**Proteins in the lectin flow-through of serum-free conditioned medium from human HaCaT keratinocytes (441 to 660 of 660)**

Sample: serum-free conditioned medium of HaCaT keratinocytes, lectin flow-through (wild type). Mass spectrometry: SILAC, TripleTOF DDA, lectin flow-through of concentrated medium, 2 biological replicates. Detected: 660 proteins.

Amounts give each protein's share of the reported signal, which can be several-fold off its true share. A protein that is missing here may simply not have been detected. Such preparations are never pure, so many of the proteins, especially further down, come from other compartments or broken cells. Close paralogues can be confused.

gene	accession	abundance (ppm)	annotated in
UBA1	P22314	120	cytoplasm and mitochondrion
DNAJC8	O75937	120	nucleus
RBM8A	Q9Y5S9	120	nucleus and cytoplasm
EIF2S2	P20042	120	cytoplasm and cytosol
DNAJC9	Q8WXX5	120	nucleus and cytoplasm
C4B/C4A	P0C0L5	120	secreted and synapse
KRT7	P08729	120	cytoplasm
EFHD2	Q96C19	120	membrane raft
TPD52L2	O43399	120	
APEH	P13798	110	cytoplasm
APLP2	Q06481	110	cell membrane and nucleus
PCSK5	Q92824	110	secreted and endomembrane system
LMAN2	Q12907	110	endoplasmic reticulum and Golgi
CALU	O43852	110	endoplasmic reticulum and Golgi
BAG3	O95817	110	nucleus and cytoplasm
NEDD8	Q15843	110	nucleus
UBE2V1/UBE2V2	Q13404	110	nucleus
PFDN2	Q9UHV9	110	nucleus and cytoplasm
NUDC	Q9Y266	110	cytoplasm and cytoskeleton
MYDGF	Q969H8	110	secreted and endoplasmic reticulum
NUCB2	P80303	110	Golgi and membrane
MAT2B	Q9NZL9	100	
COX16	Q9P0S2	100	mitochondrion
HNRNPF	P52597	100	nucleus and nucleoplasm
MYH9	P35579	100	cytoplasm and cytoskeleton
G3BP1	Q13283	100	cytoplasm and cytosol
ARRDC1	Q8N5I2	100	cell membrane
CLN5	O75503	99	lysosome and membrane
PRCP	P42785	98	lysosome
ENOPH1	Q9UHY7	98	cytoplasm and nucleus
SKP1	P63208	98	
SNRPD3	P62318	97	cytoplasm and cytosol
GALNS	P34059	97	lysosome
SMAP	O00193	96	
FBLN1	P23142	96	secreted and extracellular space
CAPG	P40121	95	nucleus and cytoplasm
DSG3	P32926	94	cell membrane and cell junction
PRMT1	Q99873	94	nucleus and nucleoplasm
IGF2	P01344	93	secreted
CPOX	P36551	93	mitochondrion
C11orf54	Q9H0W9	92	nucleus and cytoplasm
ARPC4	P59998	92	cytoplasm and cytoskeleton
SF3B1	O75533	91	nucleus
DTD1	Q8TEA8	90	nucleus and cytoplasm
ACP1	P24666	90	cytoplasm
SUB1	P53999	88	nucleus
CNTN1	Q12860	88	cell membrane
TBL1XR1/TBL1X/TBL1Y	Q9BZK7	87	nucleus
SEMA5A	Q13591	87	membrane
COX6B1	P14854	87	mitochondrion
BOLA2	Q9H3K6	87	cytoplasm and nucleus
FAHD1	Q6P587	86	mitochondrion and cytoplasm
NAMPT	P43490	85	nucleus and cytoplasm
KHSRP	Q92945	84	nucleus and cytoplasm
HSPA9	P38646	84	mitochondrion and nucleus
MYOF	Q9NZM1	84	cell membrane and nucleus
EIF6	P56537	83	cytoplasm and nucleus
PABPC1/PABPC3	P11940	83	cytoplasm and stress granule
MTPN	P58546	82	cytoplasm and nucleus
ADAM19	Q9H013	82	membrane
ESD	P10768	81	cytoplasm and cytoplasmic vesicle
PSMB8	P28062	81	cytoplasm and nucleus
ST13P4/ST13/ST13P5	Q8IZP2	80	cytoplasm
S100A6	P06703	79	nucleus and cytoplasm
PDGFA	P04085	79	secreted
TSN	Q15631	79	cytoplasm and nucleus
IGFBP4	P22692	78	secreted
MAN2B1	O00754	77	lysosome
PSME2	Q9UL46	77	
KRT17	Q04695	76	cytoplasm
SF3B2	Q13435	76	nucleus
TUBB4B/TUBB/TUBB4A/…	P68371	76	cytoplasm and cytoskeleton
HGFAC	Q04756	76	secreted
NECTIN4	Q96NY8	76	cell membrane and cell junction
PRSS8	Q16651	75	cell membrane and secreted
PLOD3	O60568	75	rough endoplasmic reticulum and endoplasmic reticulum
EXT2	Q93063	75	Golgi and endoplasmic reticulum
HEBP2	Q9Y5Z4	75	cytoplasm and mitochondrion
CIRBP	Q14011	74	nucleus and nucleoplasm
ANG	P03950	73	secreted and nucleus
MXRA5	Q9NR99	73	secreted
PTGFRN	Q9P2B2	73	endoplasmic reticulum and Golgi
ESYT1	Q9BSJ8	72	endoplasmic reticulum and cell membrane
TMPO	P42167	72	nucleus and cytoplasm
CPA4	Q9UI42	72	secreted
ATAD2B/CEACAM18	Q9ULI0	71	nucleus
PLTP	P55058	71	secreted and nucleus
GDI1	P31150	70	cytoplasm and Golgi
NACA	Q13765	69	cytoplasm and nucleus
RNH1	P13489	69	cytoplasm and nucleus
CLIC4	Q9Y696	68	cytoplasm and cytoskeleton
PLIN3	O60664	67	lipid droplet and endosome membrane
LIPG	Q9Y5X9	67	secreted
NIT2	Q9NQR4	67	cytoplasm
FABP5	Q01469	66	cytoplasm and nucleus
CRK	P46108	66	cytoplasm and cell membrane
NENF	Q9UMX5	66	secreted and extracellular space
ITM2B	Q9Y287	65	Golgi and cell membrane
COPA	P53621	64	cytoplasm and Golgi
SPTBN1	Q01082	64	cytoplasm and cytoskeleton
ACLY	P53396	62	cytoplasm and cytosol
CAT	P04040	62	peroxisome
TJP2	Q9UDY2	62	cell junction and adherens junction
DDR1	Q08345	61	cell membrane and secreted
SARNP	P82979	60	nucleus
HMGB1/HMGB1P1	P09429	60	nucleus and chromosome
DSG4	Q86SJ6	60	cell membrane and cell junction
FSTL3	O95633	59	secreted and nucleus
PPIC	P45877	59	cytoplasm
SRI	P30626	59	cytoplasm and sarcoplasmic reticulum membrane
PPT1	P50897	57	lysosome and secreted
OLA1	Q9NTK5	57	cytoplasm and nucleus
CALR	P27797	56	endoplasmic reticulum and cytoplasm
COL12A1	Q99715	56	secreted and extracellular space
MESD	Q14696	55	endoplasmic reticulum
ENSA	O43768	54	cytoplasm
ACY1	Q03154	53	cytoplasm
PTPRS	Q13332	53	cell membrane and cell projection
B4GAT1	O43505	53	Golgi
PABPN1	Q86U42	53	nucleus and cytoplasm
KARS1	Q15046	52	cytoplasm and cytosol
LSM8	O95777	52	nucleus
NLN	Q9BYT8	52	mitochondrion and cytoplasm
SET/SETSIP	Q01105	52	cytoplasm and cytosol
PRDX4	Q13162	51	cytoplasm and endoplasmic reticulum
H1-2/H1-4/H1-3/…	P16403	50	nucleus and chromosome
NAGLU	P54802	50	lysosome
BLMH	Q13867	49	cytoplasm and cytoplasmic granule
IQGAP1	P46940	49	cell membrane and nucleus
LRG1	P02750	49	secreted
TNKS1BP1	Q9C0C2	49	nucleus and cytoplasm
UBE2N	P61088	49	nucleus and cytoplasm
PVR	P15151	48	cell membrane and secreted
BLVRB	P30043	48	cytoplasm
GFUS	Q13630	48	
VPS35	Q96QK1	48	cytoplasm and membrane
PNPO	Q9NVS9	46	
EXT1	Q16394	45	Golgi and endoplasmic reticulum
ACAT2	Q9BWD1	45	cytoplasm and cytosol
RAC1/RAC3/RAC2	P63000	44	cell membrane and melanosome
MET	P08581	44	membrane and secreted
NIF3L1	Q9GZT8	44	cytoplasm and nucleus
CCN1	O00622	44	secreted
SEMA3D	O95025	42	secreted
MKI67	P46013	42	chromosome and nucleus
APP	P05067	41	cell membrane and membrane
NUMA1	Q14980	41	nucleus and nucleoplasm
ADSS2	P30520	40	cytoplasm and mitochondrion
TXNDC12	O95881	39	endoplasmic reticulum
CDH4	P55283	38	cell membrane
PDCD6IP	Q8WUM4	38	cytoplasm and cytosol
GAS6	Q14393	37	secreted
S100A8	P05109	36	secreted and cytoplasm
PAWR	Q96IZ0	35	cytoplasm and nucleus
MUC16	Q8WXI7	34	cell membrane and secreted
ITGB4	P16144	34	cell membrane and cell junction
GANAB	Q14697	33	endoplasmic reticulum and Golgi
HNRNPR	O43390	33	nucleus and microsome
ACYP1	P07311	33	
GCLC	P48506	32	
CCT4	P50991	32	cytoplasm and melanosome
CARS1	P49589	32	cytoplasm
TRIM28	Q13263	32	nucleus
DCBLD2	Q96PD2	31	membrane
RNASE4	P34096	31	secreted
BCAT1	P54687	31	cytoplasm
PFAS	O15067	31	cytoplasm
ACTR3/ACTR3C/ACTR3B	P61158	30	cytoplasm and cytoskeleton
ARF1/ARF3/ARF5	P84077	29	Golgi and synapse
FBN2	P35556	29	secreted and extracellular space
GRB2	P62993	28	nucleus and cytoplasm
DDX39A/DDX39B	O00148	28	nucleus and cytoplasm
MAN2A1	Q16706	28	Golgi
ADPRS	Q9NX46	27	nucleus and cytoplasm
VPS29	Q9UBQ0	27	cytoplasm and membrane
FLG	P20930	26	cytoplasmic granule
PLPBP	O94903	26	
LAMB2	P55268	26	secreted and extracellular space
AXL	P30530	25	cell membrane
PPP2CA/PPP2CB	P67775	25	cytoplasm and nucleus
CRIM1	Q9NZV1	25	secreted and cell membrane
PYM1	Q9BRP8	25	cytoplasm and nucleus
CLTC	Q00610	25	cytoplasmic vesicle membrane and membrane
TXNDC5	Q8NBS9	24	endoplasmic reticulum
IDI1	Q13907	24	peroxisome
STC2	O76061	24	secreted
RAB10/RAB1B/RAB1C/…	P61026	23	cytoplasmic vesicle membrane and Golgi
PSPH	P78330	23	cytoplasm and cytosol
HADH	Q16836	22	mitochondrion
CCT8	P50990	22	cytoplasm and cytoskeleton
PLOD1	Q02809	22	rough endoplasmic reticulum membrane
KPNB1	Q14974	22	cytoplasm and nucleus
ERP29	P30040	21	endoplasmic reticulum and melanosome
DYNLL2/DYNLL1	Q96FJ2	21	cytoplasm and cytoskeleton
PAM	P19021	20	cytoplasmic vesicle and secretory vesicle membrane
PPIL1	Q9Y3C6	20	nucleus
NANS	Q9NR45	19	
EEF1D	P29692	19	nucleus
CAB39	Q9Y376	18	cytoplasm
ARPC3	O15145	18	cytoplasm and cytoskeleton
FURIN	P09958	18	Golgi and cell membrane
CCT3	P49368	17	cytoplasm
EFNB2	P52799	17	cell membrane and cell junction
TFG	Q92734	15	endoplasmic reticulum
DPYSL2	Q16555	15	cytoplasm and cytosol
SLC1A5	Q15758	15	cell membrane and melanosome
GMFB	P60983	15	
MAGOH/MAGOHB	P61326	15	nucleus and cytoplasm
CAPN1	P07384	14	cytoplasm and cell membrane
CANX	P27824	14	endoplasmic reticulum and mitochondrion
TXNL1	O43396	12	cytoplasm and nucleus
STRAP	Q9Y3F4	12	cytoplasm and nucleus
SEPTIN9	Q9UHD8	12	cytoplasm and cytoskeleton
SLC39A10	Q9ULF5	11	cell membrane and apical cell membrane
JUP	P14923	9.6	cell junction and adherens junction
PGM2	Q96G03	9.5	cytoplasm and cytosol
SHMT2	P34897	8.1	mitochondrion and cytoplasm
RAB11A/RAB11B	P62491	7.4	cell membrane and endosome membrane
PTPRF	P10586	5.7	membrane
ILF3	Q12906	4.8	nucleus and nucleolus